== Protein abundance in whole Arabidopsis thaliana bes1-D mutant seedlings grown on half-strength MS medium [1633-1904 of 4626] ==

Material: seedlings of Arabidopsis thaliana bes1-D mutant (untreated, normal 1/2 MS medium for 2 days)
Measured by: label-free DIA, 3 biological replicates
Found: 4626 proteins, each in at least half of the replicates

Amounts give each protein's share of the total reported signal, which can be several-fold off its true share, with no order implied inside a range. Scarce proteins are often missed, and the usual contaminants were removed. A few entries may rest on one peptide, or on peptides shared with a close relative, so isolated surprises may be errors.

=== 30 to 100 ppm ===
ABC transporter G family member 35 (ABCG35); Aminopeptidase P2 (APP2); Alcohol dehydrogenase-like 4 (At1g64710); Inhibitor I9 domain-containing protein (At1g71950); Expressed protein (At2g03510); Elongation factor 1-delta 2 (At2g18110); Probable pectate lyase 8 (At3g07010); Fes1A (At3g09350); Putative 4-hydroxy-4-methyl-2-oxoglutarate aldolase 3 (At5g56260); AT5G57860.1; Dehydrin ERD14 (ERD14); Peptidyl-prolyl cis-trans isomerase FKBP20-2, chloroplastic (FKBP20-2); Clustered mitochondria protein (FMT); Superoxide dismutase [Fe] 3, chloroplastic (FSD3); Glutathione hydrolase 3 (GGT3); Isocitrate dehydrogenase [NAD] regulatory subunit 2, mitochondrial (IDH2).
Inactive GDSL esterase/lipase-like protein 25 (MVP1); Lysine--tRNA ligase, chloroplastic/mitochondrial (OVA5); 5-oxoprolinase 1 (OXP1); Pectin acetylesterase 3 (PAE3); Peroxidase 27 (PER27); 6-phosphogluconate dehydrogenase, decarboxylating 2 (PGD2); Photosynthetic NDH subunit of subcomplex B 2, chloroplastic (PNSB2); Formyltetrahydrofolate deformylase 2, mitochondrial (PURU2); Ras-related protein RABF2b (RABF2B); Serine decarboxylase (SDC); Exocyst complex component SEC8 (SEC8); Probable sucrose-phosphatase 2 (SPP2); Protein STRICTOSIDINE SYNTHASE-LIKE 12 (SSL12); U2 small nuclear ribonucleoprotein A' (U2A').

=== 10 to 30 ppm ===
Acylamino-acid-releasing enzyme (AARE); ABC transporter B family member 28 (ABCB28); ABC transporter E family member 2 (ABCE2); 1-aminocyclopropane-1-carboxylate oxidase 4 (ACO4); ADP-ribosylation factor GTPase-activating protein AGD5 (AGD5); Non-classical arabinogalactan protein 31 (AGP31); Thiol protease aleurain (ALEU); Metacaspase-4 (AMC4); AP-4 complex subunit mu (AP4M); Aminopeptidase P1 (APP1); L-arabinokinase (ARA1); Arginase 2, chloroplastic/mitochondrial (ARGAH2); Actin-related protein 4 (ARP4); Anthranilate synthase beta subunit 2, chloroplastic (ASB2); Alpha-soluble NSF attachment protein 2 (ASNAP2); (thale cress) hypothetical protein (At1g01170).
Polyketide cyclase/dehydrase and lipid transport superfamily protein (At1g02475); (thale cress) hypothetical protein (At1g13690); NAD(P)-linked oxidoreductase superfamily protein (At1g14345); Inosine-5'-monophosphate dehydrogenase 2 (At1g16350); Ketose-bisphosphate aldolase class-II family protein (At1g18270); Germin-like protein subfamily T member 2 (At1g18980); (thale cress) hypothetical protein (At1g21670); GYF domain-containing protein (At1g24300); AT1G29310.1; GDSL esterase/lipase At1g33811 (At1g33811); Prolyl endopeptidase (At1g50380); Coatomer subunit beta'-2 (At1g52360); Signal peptidase complex catalytic subunit SEC11 (At1g52600); Lectin-like protein At1g53070 (At1g53070); Dihydrolipoyllysine-residue acetyltransferase component 3 of pyruvate dehydrogenase complex, mitochondrial (At1g54220); S-adenosyl-L-methionine-dependent methyltransferases superfamily protein (At1g55450).
Zinc-binding dehydrogenase family protein (At1g65560); At1g72640 (At1g72640); NADH dehydrogenase [ubiquinone] iron-sulfur protein 8-A, mitochondrial (At1g79010); AT2G18740.1; At2g21530 (At2g21530); Maf-like protein (At2g25500); (thale cress) hypothetical protein (At2g25670); PITH domain protein (DUF1000) (At2g25950); Probable methyltransferase PMT25 (At2g34300); (thale cress) hypothetical protein (At2g34560); MGS-like domain-containing protein (At2g35040); Uncharacterized protein (At2g37400); AT2G37970.1; Radical SAM superfamily protein (At2g39670); Endochitinase At2g43620 (At2g43620); NPL4-like protein 2 (At2g47970).
Universal stress protein A-like protein (At3g01520); DUF538 family protein (At3g07470); Elongation factor P (EF-P) family protein (At3g08740); NAD(P)-binding Rossmann-fold superfamily protein (At3g20790); AT3G22950.1; Dienelactone hydrolase domain-containing protein (At3g23600); AT3g25550/MWL2_17 (At3g25545); TBCC domain-containing protein 1 (At3g57890); Protein-lysine N-methyltransferase At3g58470 (At3g58470); Rhodanese/Cell cycle control phosphatase superfamily protein (At3g59780); (thale cress) hypothetical protein (At3g59980); Uncharacterized protein At3g62530 (At3g62530); Molybdopterin synthase sulfur carrier subunit (At4g10100); AT4G10750.1; Uncharacterized protein (At4g13180); Adenylosuccinate lyase (At4g18440).
RCc3-like protein (At4g22490); glucose-6-phosphate 1-epimerase (At4g25900); Probable protein phosphatase 2C 58 (At4g28400); AT4G29520.1; Alkaline-phosphatase-like family protein (At4g29680); 2Fe-2S ferredoxin-type domain-containing protein (At4g32590); Acetamidase/Formamidase family protein (At4g37550); AT4G38350.1; AT5G03880.1; ER membrane protein complex subunit 4 (At5g10780); Leucine-rich repeat-containing N-terminal plant-type domain-containing protein (At5g12940); AT5G14030.1; Isocitrate dehydrogenase [NADP], chloroplastic/mitochondrial (At5g14590); Probable inactive receptor kinase At5g16590 (At5g16590); AT5G16660.1; GPI inositol-deacylase (At5g17670).
AT5G17710.1; Uncharacterized protein (At5g19050); Stress-response A/B barrel domain-containing protein At5g22580 (At5g22580); DUF7733 domain-containing protein (At5g23920); Cysteine--tRNA ligase 2, cytoplasmic (At5g38830); Germin-like protein subfamily 1 member 11 (At5g38940); RNA ligase/cyclic nucleotide phosphodiesterase family protein (At5g40190); DUF3700 domain-containing protein (At5g43830); AT5G43960.1; HAD-superfamily hydrolase, subfamily IG, 5'-nucleotidase (At5g48960); Probable bifunctional methylthioribulose-1-phosphate dehydratase/enolase-phosphatase E1 (At5g53850); UPF0235 protein At5g63440 (At5g63440); Phosphoglycerate mutase-like protein 1 (At5g64460); Thioredoxin superfamily protein (At5g65840); GTPase ERA-like, chloroplastic (At5g66470); NADPH--cytochrome P450 reductase 1 (ATR1).
Beta-glucosidase 22 (BGLU22); Vacuolar-sorting protein BRO1 (BRO1); Serine/threonine-protein kinase BSK1 (BSK1); Serine/threonine-protein kinase BSK2 (BSK2); Adenine nucleotide transporter BT1, chloroplastic/mitochondrial (BT1); Cinnamyl alcohol dehydrogenase 5 (CAD5); Caffeoyl-CoA O-methyltransferase 1 (CCOAOMT1); Copper chaperone for superoxide dismutase, chloroplastic/cytosolic (CCS); T-complex protein 1 subunit delta (CCT4); T-complex protein 1 subunit zeta 2 (CCT6B); Chlorophyll synthase, chloroplastic (CHLG); Protein CLMP1 (CLMP1); Calcium-dependent protein kinase 6 (CPK6); Superoxide dismutase [Cu-Zn] 1 (CSD1); COP9 signalosome complex subunit 3 (CSN3); COP9 signalosome complex subunit 4 (CSN4).
COP9 signalosome complex subunit 8 (CSN8); Peptidyl-prolyl cis-trans isomerase CYP19-4 (CYP19-4); Peptidyl-prolyl cis-trans isomerase CYP20-1 (CYP20-1); Protein LUTEIN DEFICIENT 5, chloroplastic (CYP97A3); Cysteine proteinase inhibitor 4 (CYS4); Protease Do-like 8, chloroplastic (DEGP8); Ornithine aminotransferase, mitochondrial (DELTA-OAT); Protein DUF642 L-GALACTONO-1,4-LACTONE-RESPONSIVE GENE 1 (DGR1); Protein DJ-1 homolog D (DJ1D); Phragmoplastin DRP1C (DRP1C); Deoxyuridine 5'-triphosphate nucleotidohydrolase (DUT); Eukaryotic translation initiation factor isoform 4G-2 (EIF(ISO)4G2); Protein EARLY RESPONSIVE TO DEHYDRATION 15 (ERD15); DnaJ protein ERDJ2A (ERDJ2A); Receptor-like protein kinase FERONIA (FER); rRNA 2'-O-methyltransferase fibrillarin 2 (FIB2).
Peptidyl-prolyl cis-trans isomerase FKBP19, chloroplastic (FKBP19); FLUCTUATING-LIGHT-ACCLIMATION protein 1, chloroplastic (FLAP1); Glucose-6-phosphate 1-dehydrogenase 1, chloroplastic (G6PD1); Glycerophosphodiester phosphodiesterase GDPDL1 (GDPDL1); Glutamate--glyoxylate aminotransferase 2 (GGAT2); Gamma-glutamyl hydrolase 2 (GGH2); Thioredoxin-like protein HCF164, chloroplastic (HCF164); Protein HIGH CHLOROPHYLL FLUORESCENCE PHENOTYPE 173, chloroplastic (HCF173); Histone deacetylase HDT1 (HDT1); Glutamyl-tRNA reductase 1, chloroplastic (HEMA1); Isocitrate dehydrogenase [NAD] catalytic subunit 5, mitochondrial (IDH5); Indole glucosinolate O-methyltransferase 1 (IGMT1); Indole-3-glycerol phosphate synthase, chloroplastic (IGPS); Importin subunit alpha-4 (IMPA4); Isoamylase 3, chloroplastic (ISA3); Photosystem I chlorophyll a/b-binding protein 5, chloroplastic (LHCA5).
Chlorophyll a-b binding protein CP29.3, chloroplastic (LHCB4.3); Methionine aminopeptidase 1D, chloroplastic/mitochondrial (MAP1D); MDIS1-interacting receptor like kinase 2 (MIK2); Probable mitochondrial-processing peptidase subunit alpha-2, chloroplastic/mitochondrial (MPPalpha2); Diphosphomevalonate decarboxylase MVD1, peroxisomal (MVD1); Sodium/calcium exchanger NCL (NCL); Alternative NAD(P)H-ubiquinone oxidoreductase C1, chloroplastic/mitochondrial (NDC1); NAD(P)H-quinone oxidoreductase subunit H, chloroplastic (ndhH); Nitrate reductase [NADH] 1 (NIA1); Phosphoethanolamine N-methyltransferase 3 (NMT3); Threonine dehydratase biosynthetic, chloroplastic (OMR1); 12-oxophytodienoate reductase 3 (OPR3); Dolichyl-diphosphooligosaccharide--protein glycosyltransferase subunit 1A (OST1A); OVARIAN TUMOR DOMAIN-containing deubiquitinating enzyme 1 (OTU1); N-(5'-phosphoribosyl)anthranilate isomerase 1, chloroplastic (PAI1); PYK10-binding protein 2 (PBP2).
Pyruvate decarboxylase 2 (PDC2); Pyruvate dehydrogenase E1 component subunit beta-2, chloroplastic (PDH-E1 BETA); Probable pyridoxal 5'-phosphate synthase subunit PDX2 (PDX2); Peroxidase 57 (PER57); Prefoldin subunit 2 (PFD2); Pyrophosphate--fructose 6-phosphate 1-phosphotransferase subunit alpha 2 (PFP-ALPHA2); Phosphoglycolate phosphatase 2 (PGLP2); Phototropin-1 (PHOT1); Plastidal glycolate/glycerate translocator 1, chloroplastic (PLGG1); Peroxisomal membrane protein PMP22 (PMP22); Serine/threonine-protein phosphatase PP2A-1 catalytic subunit (PP2A1); Serine/threonine-protein phosphatase 2A 65 kDa regulatory subunit A gamma isoform (PP2AA3); PsbP domain-containing protein 2, chloroplastic (PPD2); Small ribosomal subunit protein mS86 (rPPR1) (PPR336); Photosystem II reaction center protein H (psbH); Phytoene synthase 1, chloroplastic (PSY1).
Protein-tyrosine-phosphatase PTP1 (PTP1); Dihydropyrimidine dehydrogenase (NADP(+)), chloroplastic (PYD1); Beta-ureidopropionase (PYD3); Aspartate carbamoyltransferase, chloroplastic (PYRB); Ras-related protein RABE1e (RABE1E); Ras-related protein RABH1b (RABH1B); DNA repair protein recA homolog 1, chloroplastic (RECA); Probable galactinol--sucrose galactosyltransferase 5 (RFS5); DEAD-box ATP-dependent RNA helicase 38 (RH38); DEAD-box ATP-dependent RNA helicase 39 (RH39); DEAD-box ATP-dependent RNA helicase 47, mitochondrial (RH47); DEAD-box ATP-dependent RNA helicase 7 (RH7); Bifunctional riboflavin biosynthesis protein RIBA 1, chloroplastic (RIBA1); Monofunctional riboflavin biosynthesis protein RIBA 2, chloroplastic (RIBA2); RuvB-like protein 1 (RIN1); Large ribosomal subunit protein uL29y (RPL35B).
Large ribosomal subunit protein eL36x (RPL36C); Large ribosomal subunit protein eL43y (RPL37AC); Large ribosomal subunit protein eL38z/eL38y (RPL38A); DNA-directed RNA polymerase subunit beta (rpoB); DNA-directed RNA polymerase subunit beta' (rpoC1); DNA-directed RNA polymerase subunit beta'' (rpoC2); Large ribosomal subunit protein P1z (RPP1B); Small ribosomal subunit protein eS12z (RPS12A); Small ribosomal subunit protein uS14c (rps14); Small ribosomal subunit protein eS26z (RPS26B); Serine carboxypeptidase 24 (SCPL24); Serine carboxypeptidase-like 29 (SCPL29); Succinate dehydrogenase [ubiquinone] iron-sulfur subunit 1, mitochondrial (SDH2-1); Protein transport protein SEC23 F (SEC23F); Protein SGT1 homolog B (SGT1B); Cytosolic sulfotransferase 11 (SOT11).
Cytosolic sulfotransferase 18 (SOT18); Sucrose-phosphate synthase 1 (SPS1); Solanesyl diphosphate synthase 2, chloroplastic (SPS2); Serine/arginine-rich-splicing factor SR34 (SR34); Serine/threonine-protein kinase SRK2D (SRK2D); Serine/threonine-protein kinase SRK2G (SRK2G); Serine/threonine-protein kinase STN7, chloroplastic (STN7); Serine/threonine-protein kinase STN8, chloroplastic (STN8); Transcription initiation factor TFIID subunit 15b (TAF15B); Tyrosine aminotransferase (TAT); Mitochondrial import inner membrane translocase subunit TIM23-2 (TIM23-2); Aquaporin TIP1-1 (TIP1-1); Transketolase-2, chloroplastic (TKL-2); Transmembrane 9 superfamily member 12 (TMN12); Topless-related protein 3 (TPR3); tRNase Z TRZ2, chloroplastic (TRZ2).
Splicing factor U2af large subunit A (U2AF65A); U2 small nuclear ribonucleoprotein B'' (U2B''); Ubiquitin-conjugating enzyme E2 4 (UBC4); Ubiquitin C-terminal hydrolase 12 (UBP12); Cytochrome b-c1 complex subunit 8-1, mitochondrial (UCRQ-1); Ubiquitin-conjugating enzyme E2 variant 1C (UEV1C); UDP-glycosyltransferase 71B1 (UGT71B1); UDP-glycosyltransferase 74C1 (UGT74C1); UDP-glycosyltransferase 75C1 (UGT75C1); UDP-glycosyltransferase 75D1 (UGT75D1); UMP-CMP kinase 3 (UMK3); E3 ubiquitin-protein ligase UPL3 (UPL3); Mitochondrial outer membrane protein porin 4 (VDAC4); Inositol hexakisphosphate and diphosphoinositol-pentakisphosphate kinase VIP1 (VIP1); Villin-4 (VLN4); Protein EXPORTIN 1A (XPO1).
Xyloglucan endotransglucosylase/hydrolase protein 31 (XTH31); VAMP-like protein YKT61 (YKT61).